Unconjugated bile acids in feces of gnotobiotic Il10-deficient mice colonized with EER bacterial strains

Germ-free 129SvEv mice lacking interleukin-10 develop chronic colitis once colonized by gut bacteria. Here they were colonized only with a defined set of colitis-inducing bacterial strains (EER). Seven unconjugated bile acids were measured in their feces by targeted LC-MS/MS.

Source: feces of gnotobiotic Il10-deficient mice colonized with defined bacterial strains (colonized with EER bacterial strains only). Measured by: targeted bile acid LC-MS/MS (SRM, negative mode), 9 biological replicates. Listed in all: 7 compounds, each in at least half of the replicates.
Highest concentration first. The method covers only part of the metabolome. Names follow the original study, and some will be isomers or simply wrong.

Cholic acid; beta-Muricholic acid; Lithocholic acid; alpha-Muricholic acid; Ursodeoxycholic acid; Chenodeoxycholic acid; Deoxycholic acid.

The secondary bile acid deoxycholic acid has the smallest share. Only unconjugated forms were measured, so taurine-conjugated bile acids, which dominate in mice, are not represented.